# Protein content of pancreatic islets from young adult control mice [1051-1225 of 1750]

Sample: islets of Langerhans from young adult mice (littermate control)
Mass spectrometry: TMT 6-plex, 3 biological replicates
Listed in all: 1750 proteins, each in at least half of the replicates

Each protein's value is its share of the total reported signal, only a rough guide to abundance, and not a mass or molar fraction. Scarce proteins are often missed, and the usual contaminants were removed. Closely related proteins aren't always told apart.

{"gene": "Vamp7", "name": "Vesicle-associated membrane protein 7", "abundance (%)": 0.023}
{"gene": "Gosr1", "name": "Golgi SNAP receptor complex member 1", "abundance (%)": 0.023}
{"gene": "Banf1", "name": "Barrier-to-autointegration factor", "abundance (%)": 0.023}
{"gene": "Tra2b", "name": "Transformer-2 protein homolog beta", "abundance (%)": 0.023}
{"gene": "Nploc4", "name": "Nuclear protein localization protein 4 homolog", "abundance (%)": 0.023}
{"gene": "Hdgfl3", "name": "Hepatoma-derived growth factor-related protein 3", "abundance (%)": 0.023}
{"gene": "Aprt", "name": "Adenine phosphoribosyltransferase", "abundance (%)": 0.023}
{"gene": "Stt3b", "name": "Dolichyl-diphosphooligosaccharide--protein glycosyltransferase subunit STT3B", "abundance (%)": 0.023}
{"gene": "Oxsr1", "name": "Serine/threonine-protein kinase OSR1", "abundance (%)": 0.023}
{"gene": "Nap1l4", "name": "Nap1l4 protein", "abundance (%)": 0.023}
{"gene": "Glrx", "name": "Glutaredoxin-1", "abundance (%)": 0.023}
{"gene": "Ncam1", "name": "Neural cell adhesion molecule 1", "abundance (%)": 0.023}
{"gene": "Dbnl", "name": "Drebrin-like protein", "abundance (%)": 0.023}
{"gene": "Gstp1", "name": "Glutathione S-transferase P 1", "abundance (%)": 0.022}
{"gene": "Dnajb9", "name": "DnaJ homolog subfamily B member 9", "abundance (%)": 0.022}
{"gene": "Stat3", "name": "Signal transducer and activator of transcription 3", "abundance (%)": 0.022}
{"gene": "Cbx3", "name": "Cbx3 protein", "abundance (%)": 0.022}
{"gene": "Vps35", "name": "Vacuolar protein sorting-associated protein 35", "abundance (%)": 0.022}
{"gene": "Cutc", "name": "Copper homeostasis protein cutC homolog", "abundance (%)": 0.022}
{"gene": "Atox1", "name": "Copper transport protein ATOX1", "abundance (%)": 0.022}
{"gene": "Osbp", "name": "Oxysterol-binding protein 1", "abundance (%)": 0.022}
{"gene": "Ppif", "name": "Peptidyl-prolyl cis-trans isomerase F, mitochondrial", "abundance (%)": 0.022}
{"gene": "Prpsap1", "name": "Phosphoribosyl pyrophosphate synthase-associated protein 1", "abundance (%)": 0.022}
{"gene": "Ergic1", "name": "Endoplasmic reticulum-Golgi intermediate compartment protein 1", "abundance (%)": 0.022}
{"gene": "Frzb", "name": "Secreted frizzled-related protein 3", "abundance (%)": 0.022}
{"gene": "Gcat", "name": "2-amino-3-ketobutyrate coenzyme A ligase, mitochondrial", "abundance (%)": 0.022}
{"gene": "Hars1", "name": "Histidine--tRNA ligase, cytoplasmic", "abundance (%)": 0.022}
{"gene": "Tmx3", "name": "Protein disulfide-isomerase TMX3", "abundance (%)": 0.022}
{"gene": "Snx2", "name": "Sorting nexin-2", "abundance (%)": 0.022}
{"gene": "Prkar1b", "name": "cAMP-dependent protein kinase type I-beta regulatory subunit", "abundance (%)": 0.022}
{"gene": "Hpcal1", "name": "Hippocalcin-like protein 1", "abundance (%)": 0.022}
{"gene": "Cdk5rap3", "name": "CDK5 regulatory subunit-associated protein 3", "abundance (%)": 0.022}
{"gene": "Elp1", "name": "Elongator complex protein 1", "abundance (%)": 0.021}
{"gene": "Arfgef3", "name": "Brefeldin A-inhibited guanine nucleotide-exchange protein 3", "abundance (%)": 0.021}
{"gene": "Vbp1", "name": "Prefoldin subunit 3", "abundance (%)": 0.021}
{"gene": "Sarnp", "name": "SAP domain-containing ribonucleoprotein", "abundance (%)": 0.021}
{"gene": "Idh3b", "name": "Isocitrate dehydrogenase", "abundance (%)": 0.021}
{"gene": "Grpel1", "name": "GrpE protein homolog 1, mitochondrial", "abundance (%)": 0.021}
{"gene": "S100a13", "name": "Protein S100-A13", "abundance (%)": 0.021}
{"gene": "Lsm7", "name": "U6 snRNA-associated Sm-like protein LSm7", "abundance (%)": 0.021}
{"gene": "Ehd1", "name": "EH domain-containing protein 1", "abundance (%)": 0.021}
{"gene": "Sf3b2", "name": "Splicing factor 3B subunit 2", "abundance (%)": 0.021}
{"gene": "Sec24c", "name": "Protein Sec24c", "abundance (%)": 0.021}
{"gene": "Atp5mf", "name": "ATP synthase F(0) complex subunit f, mitochondrial", "abundance (%)": 0.021}
{"gene": "Anxa11", "name": "Annexin A11", "abundance (%)": 0.021}
{"gene": "Tgfbi", "name": "Transforming growth factor-beta-induced protein ig-h3", "abundance (%)": 0.021}
{"gene": "Tm9sf2", "name": "Transmembrane 9 superfamily member 2", "abundance (%)": 0.021}
{"gene": "Atp6v1g1", "name": "V-type proton ATPase subunit G 1", "abundance (%)": 0.021}
{"gene": "Ucn3", "name": "Urocortin-3", "abundance (%)": 0.021}
{"gene": "Rgn", "name": "Regucalcin", "abundance (%)": 0.021}
{"gene": "Ufm1", "name": "Ubiquitin-fold modifier 1", "abundance (%)": 0.021}
{"gene": "Czib", "name": "CXXC motif containing zinc binding protein", "abundance (%)": 0.021}
{"gene": "Entpd3", "name": "Ectonucleoside triphosphate diphosphohydrolase 3", "abundance (%)": 0.021}
{"gene": "Surf4", "name": "Surfeit locus protein 4", "abundance (%)": 0.021}
{"gene": "Pfdn5", "name": "Prefoldin subunit 5", "abundance (%)": 0.021}
{"gene": "Arf4", "name": "ADP-ribosylation factor 4", "abundance (%)": 0.021}
{"gene": "Hsd17b11", "name": "Estradiol 17-beta-dehydrogenase 11", "abundance (%)": 0.021}
{"gene": "Atl3", "name": "Atlastin-3", "abundance (%)": 0.021}
{"gene": "Pgrmc2", "name": "Membrane-associated progesterone receptor component 2", "abundance (%)": 0.02}
{"gene": "Atp8a1", "name": "Phospholipid-transporting ATPase IA", "abundance (%)": 0.02}
{"gene": "F5", "name": "Coagulation factor V", "abundance (%)": 0.02}
{"gene": "Sec61a1", "name": "Protein transport protein Sec61 subunit alpha isoform 1", "abundance (%)": 0.02}
{"gene": "Ap3d1", "name": "AP-3 complex subunit delta-1", "abundance (%)": 0.02}
{"gene": "Mpc2", "name": "Mitochondrial pyruvate carrier 2", "abundance (%)": 0.02}
{"gene": "Syn1", "name": "Synapsin-1", "abundance (%)": 0.02}
{"gene": "Acyp1", "name": "Acylphosphatase", "abundance (%)": 0.02}
{"gene": "Prep", "name": "Prolyl endopeptidase", "abundance (%)": 0.02}
{"gene": "Faf2", "name": "FAS-associated factor 2", "abundance (%)": 0.02}
{"gene": "Ppp2r2a", "name": "Serine/threonine-protein phosphatase 2A 55 kDa regulatory subunit B alpha isoform", "abundance (%)": 0.02}
{"gene": "Cmpk2", "name": "UMP-CMP kinase 2, mitochondrial", "abundance (%)": 0.02}
{"gene": "Rer1", "name": "Protein RER1", "abundance (%)": 0.02}
{"gene": "Atp6v1d", "name": "V-type proton ATPase subunit D", "abundance (%)": 0.02}
{"gene": "Tmem109", "name": "Transmembrane protein 109", "abundance (%)": 0.02}
{"gene": "Mapre2", "name": "Microtubule-associated protein RP/EB family member 2", "abundance (%)": 0.02}
{"gene": "Sf3a1", "name": "Splicing factor 3A subunit 1", "abundance (%)": 0.02}
{"gene": "Tpp2", "name": "Tripeptidyl-peptidase 2", "abundance (%)": 0.02}
{"gene": "Pccb", "name": "Propionyl-CoA carboxylase beta chain, mitochondrial", "abundance (%)": 0.02}
{"gene": "Septin9", "name": "Septin-9", "abundance (%)": 0.02}
{"gene": "Rab5b", "name": "Ras-related protein Rab-5B", "abundance (%)": 0.02}
{"gene": "Cul1", "name": "Cullin-1", "abundance (%)": 0.02}
{"gene": "Ppp1cb", "name": "Serine/threonine-protein phosphatase PP1-beta catalytic subunit", "abundance (%)": 0.02}
{"gene": "U2af1", "name": "MCG14259, isoform CRA_b", "abundance (%)": 0.019}
{"gene": "Acbd3", "name": "Golgi resident protein GCP60", "abundance (%)": 0.019}
{"gene": "Mthfd2", "name": "Bifunctional methylenetetrahydrofolate dehydrogenase/cyclohydrolase, mitochondrial", "abundance (%)": 0.019}
{"gene": "Cacybp", "name": "Calcyclin-binding protein", "abundance (%)": 0.019}
{"gene": "Alcam", "name": "CD166 antigen", "abundance (%)": 0.019}
{"gene": "Marcks", "name": "Myristoylated alanine-rich C-kinase substrate", "abundance (%)": 0.019}
{"gene": "Farsa", "name": "Phenylalanine--tRNA ligase alpha subunit", "abundance (%)": 0.019}
{"gene": "Rab37", "name": "Ras-related protein Rab-37", "abundance (%)": 0.019}
{"gene": "Vwa8", "name": "von Willebrand factor A domain-containing protein 8", "abundance (%)": 0.019}
{"gene": "Cul3", "name": "Cullin-3", "abundance (%)": 0.019}
{"gene": "Capns1", "name": "Calpain small subunit 1", "abundance (%)": 0.019}
{"gene": "Mettl26", "name": "Methyltransferase-like 26", "abundance (%)": 0.019}
{"gene": "Mmut", "name": "Methylmalonyl-CoA mutase, mitochondrial", "abundance (%)": 0.019}
{"gene": "Ctsz", "name": "Cathepsin Z", "abundance (%)": 0.019}
{"gene": "Adrm1", "name": "Proteasomal ubiquitin receptor ADRM1", "abundance (%)": 0.019}
{"gene": "Atp5mg", "name": "ATP synthase F(0) complex subunit g, mitochondrial", "abundance (%)": 0.019}
{"gene": "Golim4", "name": "Golgi integral membrane protein 4", "abundance (%)": 0.019}
{"gene": "Cox7c", "name": "Cytochrome c oxidase subunit 7C, mitochondrial", "abundance (%)": 0.018}
{"gene": "Ssr4", "name": "Signal sequence receptor, delta", "abundance (%)": 0.018}
{"gene": "Lactb2", "name": "Endoribonuclease LACTB2", "abundance (%)": 0.018}
{"gene": "Prmt1", "name": "Protein arginine N-methyltransferase 1", "abundance (%)": 0.018}
{"gene": "Arf5", "name": "ADP-ribosylation factor 5", "abundance (%)": 0.018}
{"gene": "Hacd3", "name": "Very-long-chain (3R)-3-hydroxyacyl-CoA dehydratase 3", "abundance (%)": 0.018}
{"gene": "Ahsa1", "name": "Activator of 90 kDa heat shock protein ATPase homolog 1", "abundance (%)": 0.018}
{"gene": "Mtco2", "name": "Cytochrome c oxidase subunit 2", "abundance (%)": 0.018}
{"gene": "Paics", "name": "Bifunctional phosphoribosylaminoimidazole carboxylase/phosphoribosylaminoimidazole succinocarboxamide synthetase", "abundance (%)": 0.018}
{"gene": "Gmps", "name": "GMP synthase [glutamine-hydrolyzing]", "abundance (%)": 0.018}
{"gene": "Dpm1", "name": "Dolichol-phosphate mannosyltransferase subunit 1", "abundance (%)": 0.018}
{"gene": "Gnas", "name": "Guanine nucleotide-binding protein G(s) subunit alpha isoforms short", "abundance (%)": 0.018}
{"gene": "H13", "name": "Minor histocompatibility antigen H13", "abundance (%)": 0.018}
{"gene": "Ufd1", "name": "Ubiquitin recognition factor in ER-associated degradation protein 1", "abundance (%)": 0.018}
{"gene": "Eif3g", "name": "Eukaryotic translation initiation factor 3 subunit G", "abundance (%)": 0.018}
{"gene": "Cnbp", "name": "CCHC-type zinc finger nucleic acid binding protein", "abundance (%)": 0.018}
{"gene": "Gstt1", "name": "Glutathione S-transferase theta-1", "abundance (%)": 0.018}
{"gene": "Eml2", "name": "Echinoderm microtubule-associated protein-like 2", "abundance (%)": 0.018}
{"gene": "Pecr", "name": "Peroxisomal trans-2-enoyl-CoA reductase", "abundance (%)": 0.018}
{"gene": "Rufy3", "name": "Protein RUFY3", "abundance (%)": 0.018}
{"gene": "Nelfcd", "name": "Negative elongation factor D", "abundance (%)": 0.018}
{"gene": "Psmb8", "name": "Proteasome subunit beta type-8", "abundance (%)": 0.018}
{"gene": "Sv2a", "name": "Synaptic vesicle glycoprotein 2A", "abundance (%)": 0.018}
{"gene": "Pnpo", "name": "Pyridoxine-5'-phosphate oxidase", "abundance (%)": 0.017}
{"gene": "Mthfd1l", "name": "Monofunctional C1-tetrahydrofolate synthase, mitochondrial", "abundance (%)": 0.017}
{"gene": "Gnb2", "name": "Guanine nucleotide-binding protein G(I)/G(S)/G(T) subunit beta-2", "abundance (%)": 0.017}
{"gene": "Braf", "name": "Serine/threonine-protein kinase B-raf", "abundance (%)": 0.017}
{"gene": "Iars1", "name": "Isoleucine--tRNA ligase, cytoplasmic", "abundance (%)": 0.017}
{"gene": "Rpl22l1", "name": "Ribosomal protein eL22-like 1", "abundance (%)": 0.017}
{"gene": "Cd63", "name": "CD63 antigen", "abundance (%)": 0.017}
{"gene": "Gm9242", "name": "Protein Gm9242", "abundance (%)": 0.017}
{"gene": "Klk1", "name": "Kallikrein-1", "abundance (%)": 0.017}
{"gene": "Rab5c", "name": "Ras-related protein Rab-5C", "abundance (%)": 0.017}
{"gene": "RTRAF", "name": "RNA transcription, translation and transport factor protein", "abundance (%)": 0.017}
{"gene": "Mccc2", "name": "Methylcrotonoyl-CoA carboxylase beta chain, mitochondrial", "abundance (%)": 0.017}
{"gene": "Ndrg1", "name": "Protein NDRG1", "abundance (%)": 0.017}
{"gene": "Atxn10", "name": "Ataxin-10", "abundance (%)": 0.017}
{"gene": "Nfu1", "name": "NFU1 iron-sulfur cluster scaffold homolog, mitochondrial", "abundance (%)": 0.017}
{"gene": "Ipo5", "name": "Importin-5", "abundance (%)": 0.017}
{"gene": "Srp9", "name": "Signal recognition particle 9 kDa protein", "abundance (%)": 0.017}
{"gene": "Anxa2", "name": "Annexin", "abundance (%)": 0.017}
{"gene": "Gpc4", "name": "Glypican-4", "abundance (%)": 0.017}
{"gene": "Set", "name": "Protein SET", "abundance (%)": 0.017}
{"gene": "Ruvbl1", "name": "RuvB-like 1", "abundance (%)": 0.017}
{"gene": "Dhrs7", "name": "Dehydrogenase/reductase SDR family member 7", "abundance (%)": 0.017}
{"gene": "Gpx4", "name": "Phospholipid hydroperoxide glutathione peroxidase GPX4", "abundance (%)": 0.016}
{"gene": "Gmfb", "name": "Glia maturation factor beta", "abundance (%)": 0.016}
{"gene": "Eef1a2", "name": "Elongation factor 1-alpha 2", "abundance (%)": 0.016}
{"gene": "Qars", "name": "Protein Qars", "abundance (%)": 0.016}
{"gene": "Syt13", "name": "Synaptotagmin-13", "abundance (%)": 0.016}
{"gene": "Srsf9", "name": "Serine/arginine-rich splicing factor 9", "abundance (%)": 0.016}
{"gene": "Cse1l", "name": "Exportin-2", "abundance (%)": 0.016}
{"gene": "Ssr3", "name": "Translocon-associated protein subunit gamma", "abundance (%)": 0.016}
{"gene": "Znf207", "name": "BUB3-interacting and GLEBS motif-containing protein ZNF207", "abundance (%)": 0.016}
{"gene": "Tardbp", "name": "TAR DNA-binding protein 43", "abundance (%)": 0.016}
{"gene": "G3bp2", "name": "Ras GTPase-activating protein-binding protein 2", "abundance (%)": 0.016}
{"gene": "Me1", "name": "Malic enzyme", "abundance (%)": 0.016}
{"gene": "Apoo", "name": "MICOS complex subunit Mic26", "abundance (%)": 0.016}
{"gene": "Acad8", "name": "Acyl-Coenzyme A dehydrogenase family, member 8", "abundance (%)": 0.016}
{"gene": "Arl1", "name": "ADP-ribosylation factor-like protein 1", "abundance (%)": 0.016}
{"gene": "Ndufb8", "name": "NADH dehydrogenase [ubiquinone] 1 beta subcomplex subunit 8, mitochondrial", "abundance (%)": 0.016}
{"gene": "Ap1m2", "name": "AP-1 complex subunit mu-2", "abundance (%)": 0.016}
{"gene": "Ap2b1", "name": "AP-2 complex subunit beta", "abundance (%)": 0.016}
{"gene": "Snx6", "name": "Sorting nexin-6", "abundance (%)": 0.016}
{"gene": "Nop56", "name": "Nucleolar protein 56", "abundance (%)": 0.016}
{"gene": "Eif6", "name": "Eukaryotic translation initiation factor 6", "abundance (%)": 0.016}
{"gene": "Ptma", "name": "Prothymosin alpha", "abundance (%)": 0.016}
{"gene": "Tmem263", "name": "Transmembrane protein 263", "abundance (%)": 0.016}
{"gene": "Rpl22", "name": "Large ribosomal subunit protein eL22", "abundance (%)": 0.016}
{"gene": "Flna", "name": "Filamin, alpha", "abundance (%)": 0.016}
{"gene": "Glrx5", "name": "Glutaredoxin-related protein 5, mitochondrial", "abundance (%)": 0.015}
{"gene": "Hspa2", "name": "Heat shock-related 70 kDa protein 2", "abundance (%)": 0.015}
{"gene": "Dsp", "name": "Desmoplakin", "abundance (%)": 0.015}
{"gene": "Srp14", "name": "Signal recognition particle 14 kDa protein", "abundance (%)": 0.015}
{"gene": "Uba2", "name": "SUMO-activating enzyme subunit 2", "abundance (%)": 0.015}
{"gene": "Stard10", "name": "PCTP-like protein", "abundance (%)": 0.015}
{"gene": "Igf2r", "name": "Cation-independent mannose-6-phosphate receptor", "abundance (%)": 0.015}